## CTH – Cystathionine gamma-lyase, Equus caballus

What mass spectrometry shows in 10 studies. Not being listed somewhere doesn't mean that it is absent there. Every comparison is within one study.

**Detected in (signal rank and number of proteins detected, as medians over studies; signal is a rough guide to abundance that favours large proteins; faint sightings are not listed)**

yolk sac fluid — no. 40 of 660 (1 study)
articular cartilage — no. 210 of 3000 (1 study)
seminal plasma — no. 160 of 550 (1 study)
endometrium — no. 340 of 2000 (1 study)
left ventricle — no. 670 of 3600 (2 studies, 460 to 880)
right ventricle — no. 760 of 4600 (1 study)
superficial digital flexor tendon — no. 840 of 4600 (1 study)
uterine fluid — no. 240 of 360 (1 study)
deep digital flexor tendon — no. 850 of 3900 (1 study)
myofibroblasts — no. 840 of 3200 (1 study)
right atrium — no. 920 of 3900 (2 studies, 790 to 1100)
dental pulp — no. 450 of 880 (1 study)
common digital extensor tendon — no. 1100 of 3800 (1 study)
left atrium — no. 960 of 3100 (3 studies, 880 to 1100)